GPALPP motifs-containing protein 1 (A0A0D9RYW0) in Chlorocebus sabaeus

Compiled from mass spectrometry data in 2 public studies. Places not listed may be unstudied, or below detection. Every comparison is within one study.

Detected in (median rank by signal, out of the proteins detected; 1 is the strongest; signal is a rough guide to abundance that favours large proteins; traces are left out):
- COS-7 cells: #3900 of 7900 (1 study)
- Vero E6 cells (Chlorocebus sabaeus with Severe acute respiratory syndrome coronavirus 2): #3500 of 6100 (1 study)
- Vero E6 cells: #3600 of 6100 (1 study)